BT_0631a (Winged helix-turn-helix domain-containing protein), Bacteroides thetaiotaomicron

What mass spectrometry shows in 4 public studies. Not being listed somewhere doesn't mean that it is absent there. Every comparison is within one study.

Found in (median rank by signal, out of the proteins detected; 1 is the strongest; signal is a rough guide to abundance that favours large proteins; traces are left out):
cultured cells	rank 78 of 1900 (4 studies, 24 to 480)
cultured cells (Bacteroides thetaiotaomicron with Agathobacter rectalis)	rank 130 of 2000 (1 study)

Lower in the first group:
ppGpp0 in rokA deletion vs rokA deletion alone — whole cells of Bacteroides thetaiotaomicron VPI-5482 — 1.9x (n=5)
rokA deletion in ppGpp0 background vs ppGpp0 alone — whole cells of Bacteroides thetaiotaomicron VPI-5482 — 2.3x (n=6)